**eprs1.S – Glutamyl-prolyl-tRNA synthetase 1 S homeolog isoform X1, Xenopus laevis**

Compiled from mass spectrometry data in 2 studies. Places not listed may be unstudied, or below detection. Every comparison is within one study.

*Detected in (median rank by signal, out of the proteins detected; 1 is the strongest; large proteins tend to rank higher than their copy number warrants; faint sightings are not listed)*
* oocytes  rank 1100 of 5100 (1 study)

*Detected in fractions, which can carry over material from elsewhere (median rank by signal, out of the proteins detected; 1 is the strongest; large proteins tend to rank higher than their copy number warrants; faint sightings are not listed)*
* egg extract, sucrose gradient fraction  rank 290 of 2000 (1 study)

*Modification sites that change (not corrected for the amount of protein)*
* S803 phosphorylation (B1WBE0): progesterone-matured Xenopus laevis oocytes injected with HA-TRIM21 mRNA; Gwl depletion vs control antibody, 4 h after germinal vesicle breakdown: quantified only in control GVBD+4h (n=5)
* S858 phosphorylation (A0A8J1KR56): progesterone-matured Xenopus laevis oocytes injected with HA-TRIM21 mRNA; Gwl depletion vs control antibody, 4 h after germinal vesicle breakdown: quantified only in control GVBD+4h (n=5)